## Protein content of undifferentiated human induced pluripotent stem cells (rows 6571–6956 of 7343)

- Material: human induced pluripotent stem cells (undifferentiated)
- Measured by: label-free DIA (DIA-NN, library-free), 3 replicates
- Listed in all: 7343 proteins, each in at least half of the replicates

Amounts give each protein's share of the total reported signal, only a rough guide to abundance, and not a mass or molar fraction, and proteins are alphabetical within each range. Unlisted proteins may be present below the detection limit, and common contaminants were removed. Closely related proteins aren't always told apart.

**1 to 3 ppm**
- ABCB4 (Phosphatidylcholine translocator ABCB4)
- ABHD18 (Protein ABHD18)
- ACOT2 (Acyl-coenzyme A thioesterase 2, mitochondrial)
- ACTMAP (Actin maturation protease)
- ADA2 (Adenosine deaminase 2)
- ADAMTS7 (A disintegrin and metalloproteinase with thrombospondin motifs 7)
- ADCY2 (Adenylate cyclase type 2)
- AGO4/AGO1 (Protein argonaute-4)
- ALG13 (UDP-N-acetylglucosamine transferase subunit ALG13)
- ALKBH6 (Probable RNA/DNA demethylase ALKBH6)
- ANGEL1 (Protein angel homolog 1)
- ANKRD13D/ANKRD13A (Ankyrin repeat domain-containing protein 13D)
- ANKRD26 (Ankyrin repeat domain-containing protein 26)
- ANTXR2 (Anthrax toxin receptor 2)
- AOX1 (Aldehyde oxidase)
- AP4B1 (AP-4 complex subunit beta-1)
- APC (Adenomatous polyposis coli protein)
- ARHGAP10 (Rho GTPase-activating protein 10)
- ARHGAP27 (Rho GTPase-activating protein 27)
- ARHGEF12 (Rho guanine nucleotide exchange factor 12)
- ARHGEF5 (Rho guanine nucleotide exchange factor 5)
- ARK2N (Protein ARK2N)
- ARL2BP (ADP-ribosylation factor-like protein 2-binding protein)
- ARL6IP1 (ADP-ribosylation factor-like protein 6-interacting protein 1)
- ARPIN (Arpin)
- ASAP1 (Arf-GAP with SH3 domain, ANK repeat and PH domain-containing protein 1)
- ATF2 (Cyclic AMP-dependent transcription factor ATF-2)
- ATG14 (Beclin 1-associated autophagy-related key regulator)
- ATG2B (Autophagy-related protein 2 homolog B)
- ATP1B2 (Sodium/potassium-transporting ATPase subunit beta-2)
- ATP7B (Copper-transporting ATPase 2)
- ATRAID (All-trans retinoic acid-induced differentiation factor)
- B9D1 (B9 domain-containing protein 1)
- BECN1 (Beclin-1)
- BICRA (BRD4-interacting chromatin-remodeling complex-associated protein)
- BLTP1 (Bridge-like lipid transfer protein family member 1)
- BLTP2 (Bridge-like lipid transfer protein family member 2)
- BOD1 (Biorientation of chromosomes in cell division protein 1)
- BRF2 (Transcription factor IIIB 50 kDa subunit)
- BRIP1 (Fanconi anemia group J protein)
- C2CD3 (C2 domain-containing protein 3)
- CABLES1 (CDK5 and ABL1 enzyme substrate 1)
- CAMK1D (Calcium/calmodulin-dependent protein kinase type 1D)
- CARD11 (Caspase recruitment domain-containing protein 11)
- CASKIN2 (Caskin-2)
- CCDC50 (Coiled-coil domain-containing protein 50)
- CCDC61 (Centrosomal protein CCDC61)
- CCDC85C (Coiled-coil domain-containing protein 85C)
- CDAN1 (Codanin-1)
- CDC37L1 (Hsp90 co-chaperone Cdc37-like 1)
- CDC45 (Cell division control protein 45 homolog)
- CDK10 (Cyclin-dependent kinase 10)
- CDPF1 (Cysteine-rich DPF motif domain-containing protein 1)
- CDR2L (Cerebellar degeneration-related protein 2-like)
- CEBPZOS (Protein CEBPZOS)
- CELSR1 (Cadherin EGF LAG seven-pass G-type receptor 1)
- CENPE (Centromere-associated protein E)
- CEP120 (Centrosomal protein of 120 kDa)
- CEP170B (Centrosomal protein of 170 kDa protein B)
- CEP43 (Centrosomal protein 43)
- CEP55 (Centrosomal protein of 55 kDa)
- CEP68 (Centrosomal protein of 68 kDa)
- CFAP36 (Cilia- and flagella-associated protein 36)
- CHCHD7 (Coiled-coil-helix-coiled-coil-helix domain-containing protein 7)
- CHMP2B (Charged multivesicular body protein 2b)
- CHPT1 (Cholinephosphotransferase 1)
- CLASRP (CLK4-associating serine/arginine rich protein)
- CLCN2 (Chloride channel protein 2)
- CLDND1 (Claudin domain-containing protein 1)
- CLEC16A (Protein CLEC16A)
- CLTB (Clathrin light chain B)
- CNRIP1 (CB1 cannabinoid receptor-interacting protein 1)
- CNTNAP5 (Contactin-associated protein-like 5)
- CNTROB (Centrobin)
- COL10A1 (Collagen alpha-1(X) chain)
- COL12A1 (Collagen alpha-1(XII) chain)
- COL5A1 (Collagen alpha-1(V) chain)
- COMMD6 (COMM domain-containing protein 6)
- COMMD7 (COMM domain-containing protein 7)
- COX16 (Cytochrome c oxidase assembly protein COX16 homolog, mitochondrial)
- CRADD (Death domain-containing protein CRADD)
- CREM (cAMP-responsive element modulator)
- CROT (Peroxisomal carnitine O-octanoyltransferase)
- CRY2 (Cryptochrome-2)
- CSGALNACT2 (Chondroitin sulfate N-acetylgalactosaminyltransferase 2)
- CST3 (Cystatin-C)
- CTBS (Di-N-acetylchitobiase)
- CUEDC2 (CUE domain-containing protein 2)
- CUZD1 (CUB and zona pellucida-like domain-containing protein 1)
- CXorf38 (Uncharacterized protein CXorf38)
- CYB561 (Transmembrane ascorbate-dependent reductase CYB561)
- CYLD (Ubiquitin carboxyl-terminal hydrolase CYLD)
- CYSTM1 (Cysteine-rich and transmembrane domain-containing protein 1)
- DAB1 (Disabled homolog 1)
- DCAF16 (DDB1- and CUL4-associated factor 16)
- DCAF5 (DDB1- and CUL4-associated factor 5)
- DDHD2 (Triacylglycerol hydrolase DDHD2)
- DENND4B (DENN domain-containing protein 4B)
- DGKQ (Diacylglycerol kinase theta)
- DMWD (Dystrophia myotonica WD repeat-containing protein)
- DMXL2 (DmX-like protein 2)
- DNAJC5 (DnaJ homolog subfamily C member 5)
- DNAL1 (Dynein axonemal light chain 1)
- DOCK2 (Dedicator of cytokinesis protein 2)
- DOP1A (Protein DOP1A)
- DOP1B (Protein DOP1B)
- DOT1L (Histone-lysine N-methyltransferase, H3 lysine-79 specific)
- DPF1 (Zinc finger protein neuro-d4)
- DPP4 (Dipeptidyl peptidase 4)
- DPY30 (Protein dpy-30 homolog)
- DSE (Dermatan-sulfate epimerase)
- DTL (Denticleless protein homolog)
- DTX3 (Probable E3 ubiquitin-protein ligase DTX3)
- DTX3L (E3 ubiquitin-protein ligase DTX3L)
- DXO (Decapping and exoribonuclease protein)
- EAPP (E2F-associated phosphoprotein)
- EHBP1L1 (EH domain-binding protein 1-like protein 1)
- ELF1 (ETS-related transcription factor Elf-1)
- ELOVL4 (Very long chain fatty acid elongase 4)
- ELP4 (Elongator complex protein 4)
- ENOSF1 (Mitochondrial enolase superfamily member 1)
- EPHA7 (Ephrin type-A receptor 7)
- ERCC6 (DNA excision repair protein ERCC-6)
- ERO1B/ERO1A (ERO1-like protein beta)
- ESS2 (Splicing factor ESS-2 homolog)
- ETNK1 (Ethanolamine kinase 1)
- EVI5L (EVI5-like protein)
- FAM111A (Serine protease FAM111A)
- FAM174B (Membrane protein FAM174B)
- FANCE (Fanconi anemia group E protein)
- FAP (Prolyl endopeptidase FAP)
- FASTK (Fas-activated serine/threonine kinase)
- FBXW4 (F-box/WD repeat-containing protein 4)
- FHIP2B (FHF complex subunit HOOK-interacting protein 2B)
- FHL3 (Four and a half LIM domains protein 3)
- FLRT3 (Leucine-rich repeat transmembrane protein FLRT3)
- FOXJ3 (Forkhead box protein J3)
- FOXP4/FOXP1 (Forkhead box protein P4)
- FPGT (Fucose-1-phosphate guanylyltransferase)
- FXYD6 (FXYD domain-containing ion transport regulator 6)
- FYN (Tyrosine-protein kinase Fyn)
- FZD3 (Frizzled-3)
- FZD5 (Frizzled-5)
- GALNT16 (Polypeptide N-acetylgalactosaminyltransferase 16)
- GALNT6 (Polypeptide N-acetylgalactosaminyltransferase 6)
- GAP43 (Neuromodulin)
- GAS6 (Growth arrest-specific protein 6)
- GDPGP1 (GDP-D-glucose phosphorylase 1)
- GEN1 (Flap endonuclease GEN homolog 1)
- GGPS1 (Geranylgeranyl pyrophosphate synthase)
- GOLGA1 (Golgin subfamily A member 1)
- GOLM2 (Protein GOLM2)
- GPANK1 (G patch domain and ankyrin repeat-containing protein 1)
- GPS2 (G protein pathway suppressor 2)
- GREB1 (Protein GREB1)
- GRID2 (Glutamate receptor ionotropic, delta-2)
- HACE1 (E3 ubiquitin-protein ligase HACE1)
- HCK (Tyrosine-protein kinase HCK)
- HDAC8 (Histone deacetylase 8)
- HLA-E (HLA class I histocompatibility antigen, alpha chain E)
- HOOK2 (Protein Hook homolog 2)
- HSF1 (Heat shock factor protein 1)
- IDUA (Alpha-L-iduronidase)
- IFT172 (Intraflagellar transport protein 172 homolog)
- IFT56 (Intraflagellar transport protein 56)
- IFT57 (Intraflagellar transport protein 57 homolog)
- IL27RA (Interleukin-27 receptor subunit alpha)
- IMMP2L (Mitochondrial inner membrane protease subunit 2)
- ITPR1 (Inositol 1,4,5-trisphosphate-gated calcium channel ITPR1)
- ITSN2 (Intersectin-2)
- JMJD8 (JmjC domain-containing protein 8)
- JUN (Transcription factor Jun)
- KAT14 (Cysteine-rich protein 2-binding protein)
- KATNBL1 (KATNB1-like protein 1)
- KAZN (Kazrin)
- KBTBD11 (Kelch repeat and BTB domain-containing protein 11)
- KCTD3 (BTB/POZ domain-containing protein KCTD3)
- KDM4C (Lysine-specific demethylase 4C)
- KIAA1586 (E3 SUMO-protein ligase KIAA1586)
- KIAA1958 (Uncharacterized protein KIAA1958)
- KIF13A/KIF13B (Kinesin-like protein KIF13A)
- KLHDC3 (Kelch domain-containing protein 3)
- KLHL22 (Kelch-like protein 22)
- KLHL36 (Kelch-like protein 36)
- KLHL8 (Kelch-like protein 8)
- KRIT1 (Krev interaction trapped protein 1)
- LAMB4/LAMB2 (Laminin subunit beta-4)
- LCOR (Ligand-dependent corepressor)
- LETMD1 (LETM1 domain-containing protein 1)
- LGALS8 (Galectin-8)
- LIN9 (Protein lin-9 homolog)
- LIPE (Hormone-sensitive lipase)
- LNX2 (Ligand of Numb protein X 2)
- LOXL3 (Lysyl oxidase homolog 3)
- LRCH2 (Leucine-rich repeat and calponin homology domain-containing protein 2)
- LRRC28 (Leucine-rich repeat-containing protein 28)
- LRRC8E (Volume-regulated anion channel subunit LRRC8E)
- LSM5 (U6 snRNA-associated Sm-like protein LSm5)
- LYSMD3 (LysM and putative peptidoglycan-binding domain-containing protein 3)
- LZTS3 (Leucine zipper putative tumor suppressor 3)
- MAF (Transcription factor Maf)
- MAN1A1 (Mannosyl-oligosaccharide 1,2-alpha-mannosidase IA)
- MAOB (Amine oxidase [flavin-containing] B)
- MAP2K5 (Dual specificity mitogen-activated protein kinase kinase 5)
- MAP3K2 (Mitogen-activated protein kinase kinase kinase 2)
- MAP4K2 (Mitogen-activated protein kinase kinase kinase kinase 2)
- MAPK12 (Mitogen-activated protein kinase 12)
- MAPK8IP3 (C-Jun-amino-terminal kinase-interacting protein 3)
- MAPRE3 (Microtubule-associated protein RP/EB family member 3)
- MARVELD2 (MARVEL domain-containing protein 2)
- MAT1A (S-adenosylmethionine synthase isoform type-1)
- MAX (Protein max)
- MED8 (Mediator of RNA polymerase II transcription subunit 8)
- MEGF8 (Multiple epidermal growth factor-like domains protein 8)
- METAP1D (Methionine aminopeptidase 1D, mitochondrial)
- METTL22 (Methyltransferase-like protein 22)
- MFSD14A (Hippocampus abundant transcript 1 protein)
- MOSPD3 (Motile sperm domain-containing protein 3)
- MPPE1 (Metallophosphoesterase 1)
- MPPED2 (Metallophosphoesterase MPPED2)
- MRNIP (MRN complex-interacting protein)
- MSL3B (MSL complex subunit 3B)
- MT-ND3 (NADH-ubiquinone oxidoreductase chain 3)
- MTG2 (Mitochondrial ribosome-associated GTPase 2)
- MYC (Myc proto-oncogene protein)
- MYORG (Myogenesis-regulating glycosidase)
- NAA38 (N-alpha-acetyltransferase 38, NatC auxiliary subunit)
- NDST2 (Bifunctional heparan sulfate N-deacetylase/N-sulfotransferase 2)
- NEK2 (Serine/threonine-protein kinase Nek2)
- NEK3 (Serine/threonine-protein kinase Nek3)
- NEK6 (Serine/threonine-protein kinase Nek6)
- NEK7 (Serine/threonine-protein kinase Nek7)
- NEU3 (Sialidase-3)
- NFATC4 (Nuclear factor of activated T-cells, cytoplasmic 4)
- NFE2L3 (Nuclear factor erythroid 2-related factor 3)
- NOL4L (Nucleolar protein 4-like)
- NOTCH2 (Neurogenic locus notch homolog protein 2)
- NPR2 (Atrial natriuretic peptide receptor 2)
- NPRL2 (GATOR1 complex protein NPRL2)
- NRCAM (Neuronal cell adhesion molecule)
- OBI1 (ORC ubiquitin ligase 1)
- OXSM (3-oxoacyl-[acyl-carrier-protein] synthase, mitochondrial)
- PACSIN1 (Protein kinase C and casein kinase substrate in neurons protein 1)
- PAM (Peptidyl-glycine alpha-amidating monooxygenase)
- PAMR1 (Inactive serine protease PAMR1)
- PBX2 (Pre-B-cell leukemia transcription factor 2)
- PCBP4 (Poly(rC)-binding protein 4)
- PCDH18 (Protocadherin-18)
- PCGF2 (Polycomb group RING finger protein 2)
- PCGF3 (Polycomb group RING finger protein 3)
- PDZRN3 (E3 ubiquitin-protein ligase PDZRN3)
- PEA15 (Astrocytic phosphoprotein PEA-15)
- PEX13 (Peroxisomal membrane protein PEX13)
- PEX5 (Peroxisomal targeting signal 1 receptor)
- PIGL (N-acetylglucosaminyl-phosphatidylinositol de-N-acetylase)
- PIGM (GPI alpha-1,4-mannosyltransferase I, catalytic subunit)
- PLA2G6 (85/88 kDa calcium-independent phospholipase A2)
- PLCD3 (1-phosphatidylinositol 4,5-bisphosphate phosphodiesterase delta-3)
- PLEKHJ1 (Pleckstrin homology domain-containing family J member 1)
- PM20D2 (Xaa-Arg dipeptidase)
- PODXL2 (Podocalyxin-like protein 2)
- POU3F4/POU3F1 (POU domain, class 3, transcription factor 4)
- PPIP5K1 (Inositol hexakisphosphate and diphosphoinositol-pentakisphosphate kinase 1)
- PPP1R2 (Protein phosphatase inhibitor 2)
- PPP3CC (Serine/threonine-protein phosphatase 2B catalytic subunit gamma isoform)
- PRADC1 (Protease-associated domain-containing protein 1)
- PREX2 (Phosphatidylinositol 3,4,5-trisphosphate-dependent Rac exchanger 2 protein)
- PRKAG2 (5'-AMP-activated protein kinase subunit gamma-2)
- PRSS23 (Serine protease 23)
- PSRC1 (Proline/serine-rich coiled-coil protein 1)
- PTGR3 (Prostaglandin reductase 3)
- PUSL1 (tRNA pseudouridine synthase-like 1)
- PYCARD (Apoptosis-associated speck-like protein containing a CARD)
- QPCT (Glutaminyl-peptide cyclotransferase)
- RAB22A (Ras-related protein Rab-22A)
- RANBP10 (Ran-binding protein 10)
- RARG (Retinoic acid receptor gamma)
- RASSF2 (Ras association domain-containing protein 2)
- RASSF8 (Ras association domain-containing protein 8)
- RBM38 (RNA-binding protein 38)
- RCHY1 (RING finger and CHY zinc finger domain-containing protein 1)
- RCN3 (Reticulocalbin-3)
- RESF1 (Retroelement silencing factor 1)
- RFNG (Beta-1,3-N-acetylglucosaminyltransferase radical fringe)
- RHPN1 (Rhophilin-1)
- RILPL1 (RILP-like protein 1)
- RLIG1 (RNA ligase 1)
- RNLS (Renalase)
- ROR2 (Tyrosine-protein kinase transmembrane receptor ROR2)
- RP9 (Retinitis pigmentosa 9 protein)
- RTL8C (Retrotransposon Gag-like protein 8C)
- RTN2 (Reticulon-2)
- S100PBP (S100P-binding protein)
- SAPCD2 (Suppressor APC domain-containing protein 2)
- SARAF (Store-operated calcium entry-associated regulatory factor)
- SEC14L1 (SEC14-like protein 1)
- SELENOS (Selenoprotein S)
- SERPINB8 (Serpin B8)
- SEZ6L2 (Seizure 6-like protein 2)
- SFXN4 (Sideroflexin-4)
- SH2B1 (SH2B adapter protein 1)
- SH2D3C (SH2 domain-containing protein 3C)
- SH2D4A (SH2 domain-containing protein 4A)
- SH3GL3 (Endophilin-A3)
- SH3KBP1 (SH3 domain-containing kinase-binding protein 1)
- SH3RF1 (E3 ubiquitin-protein ligase SH3RF1)
- SIMC1 (SUMO-interacting motif-containing protein 1)
- SKA2 (Spindle and kinetochore-associated protein 2)
- SLAIN2 (SLAIN motif-containing protein 2)
- SLC19A2 (Thiamine transporter 1)
- SLC19A3 (Thiamine transporter 2)
- SLC25A35 (Solute carrier family 25 member 35)
- SLC2A8 (Solute carrier family 2, facilitated glucose transporter member 8)
- SLC35D2 (Nucleotide sugar transporter SLC35D2)
- SLC36A4 (Neutral amino acid uniporter 4)
- SLC38A4 (Sodium-coupled neutral amino acid transporter 4)
- SLC39A6 (Zinc transporter ZIP6)
- SLC8A2 (Sodium/calcium exchanger 2)
- SLC9A6 (Sodium/hydrogen exchanger 6)
- SLF1 (SMC5-SMC6 complex localization factor protein 1)
- SLF2 (SMC5-SMC6 complex localization factor protein 2)
- SMIM1 (Small integral membrane protein 1)
- SMURF1 (E3 ubiquitin-protein ligase SMURF1)
- SNAPC1 (snRNA-activating protein complex subunit 1)
- SNAPC3 (snRNA-activating protein complex subunit 3)
- SNRNP25 (U11/U12 small nuclear ribonucleoprotein 25 kDa protein)
- SNX25 (Sorting nexin-25)
- SP2 (Transcription factor Sp2)
- SPIN4/SPIN1 (Spindlin-4)
- SPRYD7 (SPRY domain-containing protein 7)
- SRGAP1 (SLIT-ROBO Rho GTPase-activating protein 1)
- SRR (Serine racemase)
- SRSF8 (Serine/arginine-rich splicing factor 8)
- SRXN1 (Sulfiredoxin-1)
- ST3GAL2 (CMP-N-acetylneuraminate-beta-galactosamide-alpha-2,3-sialyltransferase 2)
- STYK1 (Tyrosine-protein kinase STYK1)
- SULT1A3/SULT1A4 (Sulfotransferase 1A3)
- SUPT7L (STAGA complex 65 subunit gamma)
- SUSD2 (Sushi domain-containing protein 2)
- SYDE1 (Rho GTPase-activating protein SYDE1)
- SYN1 (Synapsin-1)
- SZRD1 (SUZ RNA-binding domain-containing)
- SZT2 (KICSTOR complex protein SZT2)
- TBC1D10A (TBC1 domain family member 10A)
- TBC1D20 (TBC1 domain family member 20)
- TENM4 (Teneurin-4)
- TEP1 (Telomerase protein component 1)
- TFDP1 (Transcription factor Dp-1)
- TIAM1 (Rho guanine nucleotide exchange factor TIAM1)
- TMCC1 (Transmembrane and coiled-coil domains protein 1)
- TMCC3 (Transmembrane and coiled-coil domain protein 3)
- TMEM123 (Porimin)
- TMEM134 (Transmembrane protein 134)
- TMEM14A (Transmembrane protein 14A)
- TMEM69 (Transmembrane protein 69)
- TMEM94 (Transmembrane protein 94)
- TMSB10 (Thymosin beta-10)
- TRIM21 (E3 ubiquitin-protein ligase TRIM21)
- TRIM72 (Tripartite motif-containing protein 72)
- TRIR (Telomerase RNA component interacting RNase)
- TSPAN15 (Tetraspanin-15)
- TTC9 (Tetratricopeptide repeat protein 9A)
- TUBGCP6 (Gamma-tubulin complex component 6)
- UBE2B (Ubiquitin-conjugating enzyme E2 B)
- ULK3 (Serine/threonine-protein kinase ULK3)
- UNK (RING finger protein unkempt homolog)
- UPF3A (Regulator of nonsense transcripts 3A)
- UVRAG (UV radiation resistance-associated gene protein)
- VPS37A (Vacuolar protein sorting-associated protein 37A)
- WASF3 (Actin-binding protein WASF3)
- WDR81 (WD repeat-containing protein 81)
- WFIKKN1 (WAP, Kazal, immunoglobulin, Kunitz and NTR domain-containing protein 1)
- WWP1 (NEDD4-like E3 ubiquitin-protein ligase WWP1)
- XKR8 (XK-related protein 8)
- YAE1 (Protein YAE1 homolog)
- ZCCHC7 (Zinc finger CCHC domain-containing protein 7)
- ZFP82 (Zinc finger protein 82 homolog)
- ZFYVE27 (Protrudin)
- ZNF358 (Zinc finger protein 358)
- ZNF428 (Zinc finger protein 428)
- ZNF618 (Zinc finger protein 618)
- ZNF655 (Zinc finger protein 655)
- ZNF780A (Zinc finger protein 780A)
- ZNFX1 (NFX1-type zinc finger-containing protein 1)
- ZRANB3 (DNA annealing helicase and endonuclease ZRANB3)
- ZZZ3 (ZZ-type zinc finger-containing protein 3)